PHC1 (Polyhomeotic-like protein 1) in Homo sapiens [P78364]

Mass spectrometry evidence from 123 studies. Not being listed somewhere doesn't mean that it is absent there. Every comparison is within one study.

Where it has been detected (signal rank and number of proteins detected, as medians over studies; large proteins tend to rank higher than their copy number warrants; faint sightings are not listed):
- A2780 cells — #2100 of 7600 (2 studies, 1400 to 2700)
- iPSC-derived neurons — #2300 of 6300 (2 studies, 2000 to 2600)
- pancreatic cancer cells — #2000 of 4000 (1 study)
- D283 Med cells — #3200 of 9600 (1 study)
- induced pluripotent stem cells — #3100 of 7700 (14 studies, middle half 2900 to 4300)
- iPSC-derived neural cells — #3400 of 8300 (1 study)
- cancer cell lines — #3200 of 7300 (1 study)
- NT2-D1 cells — #2700 of 4800 (1 study)
- embryonic stem cells — #3300 of 7100 (6 studies, 1400 to 4500)
- BeWo b30 cells — #2300 of 3400 (1 study)
- trophectoderm-like cells — #4000 of 8600 (1 study)
- medulloblastoma — #3800 of 7700 (2 studies, 3200 to 4400)
- SH-SY5Y cells — #3900 of 7500 (10 studies, middle half 3600 to 4100)
- COR-L24 cells — #4100 of 8500 (1 study)
- H9 embryonic stem cells — #3000 of 4600 (1 study)
- U2OS cells — #4100 of 8300 (2 studies, 3900 to 4300)
- neural progenitor cells — #3800 of 6700 (2 studies, 3600 to 4000)
- embryoid bodies — #4000 of 7200 (1 study)
- Jurkat cells — #4100 of 7700 (1 study)
- TT cells — #4200 of 8100 (1 study)
- iPSC-derived cardiomyocytes — #4400 of 8600 (2 studies, 4100 to 4700)
- cerebral organoids — #3700 of 6100 (1 study)
- neurons — #3600 of 5800 (1 study)
- MAST109 cells — #4500 of 8700 (1 study)
- Mast97 cells — #4600 of 8700 (1 study)
- medulloblastoma tumor — #4500 of 8300 (1 study)
- HEK293 cells — #4200 of 7300 (10 studies, middle half 4100 to 5200)
- KYSE-270 cells — #4500 of 8300 (1 study)
- KCNR cells — #4700 of 8700 (1 study)
- HEK293T cells — #4200 of 6700 (6 studies, 2500 to 5400)
- skin tumor — #4100 of 6500 (1 study)
- 2-cell embryo — #4100 of 6100 (1 study)
- Merkel cell carcinoma xenograft tumor (Homo sapiens with Mus musculus) — #5400 of 11000 (1 study)
- double-positive cells — #4000 of 5800 (1 study)
- KBM-7 cells — #4700 of 7500 (1 study)
- RKO cells — #4500 of 7000 (1 study)
- BE(2)-C cells — #4600 of 7400 (1 study)
- iPSC-derived neuronal cells — #4800 of 7600 (1 study)
- U937 cells — #4700 of 7300 (1 study)
- CD34+ hematopoietic stem/progenitor cells — #4700 of 7000 (1 study)
- foreskin fibroblasts — #5300 of 9000 (1 study)
- iPSC-derived dopaminergic neurons — #5400 of 8800 (1 study)
- hESC-derived organoids — #4900 of 7200 (1 study)
- K562 cells — #5100 of 7700 (2 studies, 4600 to 5600)
- iPSC-derived retinal pigment epithelium — #5200 of 7600 (1 study)
- HEK293 Flp-In cells — #5600 of 8400 (1 study)

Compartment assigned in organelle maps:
- nucleus — NCI-H1568 cells, NCI-H2009 cells, NCI-H727 cells, HEK293 cells
- high-density nucleosol, including ribosome — MCF7 cells, NCI-H322 cells, U251 cells

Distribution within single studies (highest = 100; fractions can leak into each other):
- bone cancer cell lines 100, autonomic ganglia cancer cell lines 66, soft tissue cancer cell lines 43, endometrium cancer cell lines 42, down to thyroid cancer cells 13
- SK-BR-3 cells 100, HCC1569 cells 98, HCC1187 cells 98, LCC2 cells 81, down to HCC1954 cells 45
- CAL-51 cells 100, HCC1143 cells 70, BT-20 cells 63, HCC38 cells 55, down to T47D cells 35
- SUM185PE cells 100, MDA-MB-453 cells 84, HCC1599 cells 53, HCC1937 cells 52, down to MDA-MB-231 cells 38
- induced pluripotent stem cells 100, embryoid bodies 59, foreskin fibroblasts 27
- induced pluripotent stem cells 100, RKO cells 25, HT-29 cells 8
- embryonic stem cells 100, embryoid bodies 70, foreskin fibroblasts 53
- embryonic stem cells 100, embryoid bodies 44, foreskin fibroblasts 43
- fractions of neural stem cells: nucleus 100, whole 47, cytosol 36

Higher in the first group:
- WEHI-092 (10 µM, 6 h) vs DMSO — human DLD-1 colorectal cancer cells — quantified only in WEHI-092 6 h (n=5)
- WEHI-092 (6 h) vs DMSO — human DLD-1 colorectal adenocarcinoma cells — quantified only in WEHI-092 6 h (n=5)
- invasive carcinoma vs FOXJ1-negative epithelium — laser-microdissected epithelial cells from human fallopian tube lesions and high-grade serous carcinoma — 1.6-fold (n=6)
- gefitinib-resistant HCC827/GR vs parental HCC827 — human HCC827 lung adenocarcinoma cells — quantified only in GR resistant (n=3)
- chronic heat stress 39 °C for 4 days vs 37 °C, wild type — human HEK293T cells — 1.9-fold (n=3)
- chronic heat stress 39 °C for 4 days vs 37 °C, Hsp90α knockout — human HEK293T cells — 1.7-fold (n=3)
- iPSC 201B7 vs parental dermal fibroblasts — human induced pluripotent stem cells 201B7 vs human dermal fibroblasts HDF1388 in culture — quantified only in iPSC (n=3)
- day 3 of neuronal differentiation vs undifferentiated iPSCs — human KOLF2.1J iPSCs differentiated into neurons in culture — 5.4-fold (n=5)
- activation for 6 h vs unstimulated — human Jurkat T cells — 1.9-fold (n=3)
- activation for 18 h vs unstimulated — human Jurkat T cells — 1.7-fold (n=3)
- large cell neuroendocrine carcinoma vs adenocarcinoma — early-stage non-small cell lung cancer tumours — 1.7-fold (n=10)
- EZH2 inhibitor vs DMSO — human OCI-Ly18 diffuse large B cell lymphoma cells — 1.6-fold (n=4)
- 5 uM brequinar (24 h) vs DMSO — human PaTu-8902 pancreatic cancer cells — 1.3-fold (n=3)
- 10 µM TBBPA vs DMSO (8 days) — in vitro differentiated human SGBS adipocytes — 2.7-fold (n=4)
- differentiated vs undifferentiated, wild type — human SH-SY5Y neuroblastoma cells — 2.2-fold (n=3)
- DOT1L inhibitor plus EZH2 inhibitor vs DMSO — human SU-DHL-6 diffuse large B cell lymphoma cells — 1.7-fold (n=4)

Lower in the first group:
- EBV infection (2 days) vs uninfected — primary B cells isolated from human peripheral blood and cultured — 1.7-fold (n=3)
- EBV infection (4 days) vs uninfected — primary B cells isolated from human peripheral blood and cultured — 1.5-fold (n=3)
- EBV infection (7 days) vs uninfected — primary B cells isolated from human peripheral blood and cultured — 1.6-fold (n=3)
- EBV infection (14 days) vs uninfected — primary B cells isolated from human peripheral blood and cultured — 2.2-fold (n=3)
- EBV infection (28 days) vs uninfected — primary B cells isolated from human peripheral blood and cultured — 2.6-fold (n=3)
- cortical organoids (IDMA medium) vs undifferentiated iPSCs — 10-week cortical organoids differentiated from human induced pluripotent stem cells vs human induced pluripotent stem cells (UCLiOO017-A-1 line) — 24-fold (n=3)
- embryoid bodies vs iPSCs — embryoid bodies differentiated from human hi12 iPSCs vs human hi12 induced pluripotent stem cells — 1.7-fold (n=3)
- embryoid body differentiation vs undifferentiated stem cells — embryoid bodies differentiated from human H9 embryonic stem cells vs human H9 embryonic stem cells — 1.4-fold (n=3)
- embryoid body differentiation vs undifferentiated stem cells — embryoid bodies differentiated from human HS980 embryonic stem cells vs human HS980 embryonic stem cells — 2.3-fold (n=3)
- auxin-induced UPF1 depletion (24 h) vs DMSO — human HCT116 cells with auxin-inducible degron-tagged UPF1 — 1.6-fold (n=4)
- hypoxia (1% O2, 1 week) vs normoxia (21% O2) — human HEK293 wild-type cells — 1.9-fold (n=3)
- cysteine-free medium vs complete medium (24 h) — human HEK293T cells — 1.5-fold (n=4)
- MG132 vs DMSO in complete medium — human HEK293T cells — 1.8-fold (n=4)
- MG132 vs DMSO in cysteine-free medium — human HEK293T cells — 2.2-fold (n=4)
- 14 days on 2D polystyrene vs day 0 — CD34-positive hematopoietic stem cells from mobilized peripheral blood of healthy donors, expanded in vitro — 4.8-fold (n=4)
- vaccinia virus 18 h vs 18 h mock — human HFFF-TERT fibroblasts — 1.7-fold (n=3)
- Ngn2-induced neurons (18 days) vs hiPSCs — human hiPSC-derived Ngn2-induced neurons vs human hiPSCs — 4.7-fold (n=2)
- day 1 vs day 0 of neuronal differentiation — H9 human embryonic stem cells differentiating into induced neurons by NGN2 induction — 3.5-fold (n=2)
- day 2 vs day 0 of neuronal differentiation — H9 human embryonic stem cells differentiating into induced neurons by NGN2 induction — 5.8-fold (n=2)
- day 4 vs day 0 of neuronal differentiation — H9 human embryonic stem cells differentiating into induced neurons by NGN2 induction — 5.6-fold (n=2)
- day 6 vs day 0 of neuronal differentiation — H9 human embryonic stem cells differentiating into induced neurons by NGN2 induction — 5.7-fold (n=2); this study has 3 more such comparisons
- 9 days of differentiation vs undifferentiated iPSCs — human iPSC-derived NGN2-induced glial-free excitatory neurons (igNeurons) differentiated from iPSCs — quantified only in iPSC day 0 (n=3)
- day 40 neurons vs undifferentiated iPSCs — human iPSC-derived NGN2-induced glial-free excitatory neurons (igNeurons) differentiated from iPSCs — quantified only in iPSC day 0 (n=3)
- day 7 of neuronal induction vs undifferentiated iPSCs — human iPSC-derived cells carrying doxycycline-inducible NGN2, cultured feeder-free — 5.9-fold (n=3)
- day 14 of neuronal induction vs undifferentiated iPSCs — human iPSC-derived cells carrying doxycycline-inducible NGN2, cultured feeder-free — 5.6-fold (n=3)
- day 17 of differentiation vs day 0 — human induced pluripotent stem cells differentiated into keratinocytes in culture — 7.2-fold (n=5)
- day 7 of neuronal differentiation vs undifferentiated iPSCs — human KOLF2.1J iPSCs differentiated into neurons in culture — 2.9-fold (n=5)
- day 1 vs day 0 of doxycycline-induced NGN3 differentiation — human NGN3-inducible iPSC-derived neurons (NGN3m line) differentiated in culture — quantified only in Day 0 (n=3)
- day 4 of differentiation vs day 0 iPSCs — human Ff-I01 iPSCs differentiated into hepatocyte-like cells in 2D culture — 2.6-fold (n=2)
- day 7 of differentiation vs day 0 iPSCs — human Ff-I01 iPSCs differentiated into hepatocyte-like cells in 2D culture — 1.7-fold (n=3)
- day 9 of differentiation vs day 0 iPSCs — human Ff-I01 iPSCs differentiated into hepatocyte-like cells in 2D culture — 2.3-fold (n=3)
- day 11 of differentiation vs day 0 iPSCs — human Ff-I01 iPSCs differentiated into hepatocyte-like cells in 2D culture — 2.8-fold (n=3); this study has 3 more such comparisons
- chronic BRAF-inhibitor resistant vs parental, both DMSO-treated — human K029A melanoma cells — 1.5-fold (n=3)
- sotorasib (5 days) vs DMSO — human pancreatic ductal adenocarcinoma cells — 2.2-fold (n=3)
- 10 µM TBBPS vs DMSO (8 days) — in vitro differentiated human SGBS adipocytes — 1.6-fold (n=4)
- differentiation for 10 days vs undifferentiated, wild type — human SH-SY5Y neuroblastoma cells — 1.6-fold (n=3)
- CDS2 knockout vs control sgRNA — human SK-MEL-2 melanoma cells — 1.8-fold (n=4)
- 4 days vs 0 min of differentiation — human pluripotent stem cells differentiating into cerebral organoids — 1.4-fold (n=4)
- 8 days vs 0 min of differentiation — human pluripotent stem cells differentiating into cerebral organoids — 1.5-fold (n=4)
- 2% DMSO vs N2B27 medium without DMSO — human naive pluripotent stem cells differentiated in 2D culture toward trophectoderm — 1.6-fold

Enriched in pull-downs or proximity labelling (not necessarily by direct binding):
- CBX2 pull-down vs parental control — nuclear extract pull-downs from human diffuse midline glioma cells — quantified only in CBX2 wild-type (n=3)
- RING1B pull-down vs IgG control, cycling cells — anti-RING1B pull-downs from human fibroblasts vs anti-IgG pull-downs from human fibroblasts — quantified only in Cycling RING1B (n=3)
- RING1B pull-down vs IgG control, quiescent cells — anti-RING1B pull-downs from human fibroblasts vs anti-IgG pull-downs from human fibroblasts — quantified only in Quiescent RING1B (n=3)
- BirA*Flag-tLT330 pull-down vs BirA*Flag alone — streptavidin pull-downs from human HEK293 cells — 4.7-fold (n=3)
- tLT330-BirA*Flag pull-down vs BirA*Flag alone — streptavidin pull-downs from human HEK293 cells — 6.1-fold (n=3)
- GlcNAz labeling vs no GlcNAz — GlcNAz click-chemistry pull-downs from human HEK293T cells — 8.3-fold (n=3)
- BmTyr with Cu labeling vs untransfected — human HEK293T cells, nucleus proximity-labeling samples — quantified only in BmTyr Cu (n=3)
- EZH2 ProtA-TurboID vs IgG control, after DMSO — human NCI-H69 small cell lung cancer cells — 2.6-fold (n=3)
- YFP-PML pull-down vs wild-type control pull-down, both untreated — anti-GFP nanobody pull-downs from nuclear extracts of human U2OS cells — 2.4-fold (n=4)
- TurboID-Δ133p53β pull-down vs TurboID alone — streptavidin pull-downs from human U2OS Flp-In T-REx cells expressing TurboID fusions, induced with tetracycline for 24 h — quantified only in Δ133p53β (n=3)

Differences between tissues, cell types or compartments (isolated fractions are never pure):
- nucleus vs cytosol, resting cells — Homo sapiens CD4+ T cells — 7.4-fold higher (n=3)
- fibroblasts vs iPSCs — Homo sapiens — 3.6-fold lower (n=3)
- foreskin fibroblasts vs H9 embryonic stem cells — Homo sapiens — 1.9-fold lower (n=3)
- foreskin fibroblasts vs HS980 embryonic stem cells — Homo sapiens — 2.3-fold lower (n=3)
- nuclear fraction vs cytoplasmic fraction — Homo sapiens HEK293F cells — quantified only in nucleus input (n=4)
- HT-29 cells vs iPSCs — Homo sapiens — 13-fold lower (n=3)
- HUVECs vs iPSCs — Homo sapiens — quantified only in iPSC (n=3)
- nucleus vs whole cell input — human neural stem cells — 2.2-fold higher (n=4)
- nucleus vs cytosol — human neural stem cells — 2.8-fold higher (n=4)
- RKO cells vs iPSCs — Homo sapiens — 4-fold lower (n=3)

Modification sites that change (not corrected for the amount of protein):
- S645 phosphorylation (P78364): 8 days vs 0 min of differentiation — human pluripotent stem cells differentiating into cerebral organoids — 1.6-fold lower (n=4)
- S664 phosphorylation (P78364): MRTX1257 (72 h) vs DMSO — human NCI-H358 lung cancer cells — 1.7-fold higher (n=4)
- S664 phosphorylation (P78364): copanlisib (24 h) vs vehicle control (24 h) — human pancreatic ductal adenocarcinoma cells — 1.7-fold higher (n=3)
- S664 phosphorylation (P78364): 4 days vs 0 min of differentiation — human pluripotent stem cells differentiating into cerebral organoids — 1.3-fold lower (n=4)
- S664 phosphorylation (P78364): 8 days vs 0 min of differentiation — human pluripotent stem cells differentiating into cerebral organoids — 1.3-fold lower (n=4)
- S669 phosphorylation (P78364): 30 min anti-IgM stimulation vs unstimulated, both with DMSO solvent — human BL-2 Burkitt lymphoma cells — 1.7-fold higher (n=2)
- S669 phosphorylation (P78364): 4 days vs 0 min of differentiation — human pluripotent stem cells differentiating into cerebral organoids — 1.6-fold lower (n=4)
- S669 phosphorylation (P78364): 8 days vs 0 min of differentiation — human pluripotent stem cells differentiating into cerebral organoids — 1.8-fold lower (n=4)
- S861 phosphorylation (P78364): DYRK1A(WT)-SFB overexpression vs parental — human RPE-1 retinal pigment epithelial cells — 3.1-fold lower (n=4)
- S861 phosphorylation (P78364): kinase-dead DYRK1A(K188R)-SFB vs wild-type DYRK1A-SFB overexpression — human RPE-1 retinal pigment epithelial cells — 2.1-fold higher (n=4)
- S862 phosphorylation (P78364): vvDD-IL2 vaccinia virus infection vs mock — human PANC-1 pancreatic carcinoma cells — 2.6-fold higher (n=4)
- S862 phosphorylation (P78364): copanlisib (24 h) vs vehicle control (24 h) — human pancreatic ductal adenocarcinoma cells — 2.9-fold higher (n=3)
- S862 phosphorylation (P78364): 8 days vs 0 min of differentiation — human pluripotent stem cells differentiating into cerebral organoids — 1.3-fold lower (n=4)
- S898 phosphorylation (P78364): 10% serum (10 min) vs untreated — human ML-1 cells — 9.5-fold higher (n=4)
- T918 and/or T922 phosphorylation (P78364): insulin (10 nM, 15 min) vs unstimulated — human SH-SY5Y neuroblastoma cells, serum-starved for 4 h — 1.5-fold lower (n=5)
- T918 and/or T922 phosphorylation (P78364): 1Ins analog (10 nM, 15 min) vs unstimulated — human SH-SY5Y neuroblastoma cells, serum-starved for 4 h — 1.6-fold lower (n=6)
- T922 phosphorylation (P78364): 10% serum (10 min) vs untreated — human cardiac myocytes (HCM) in culture — 1.9-fold higher (n=4)
- T922 phosphorylation (P78364): 10% serum (10 min) vs untreated — human DLD-1 cells — 1.5-fold higher (n=4)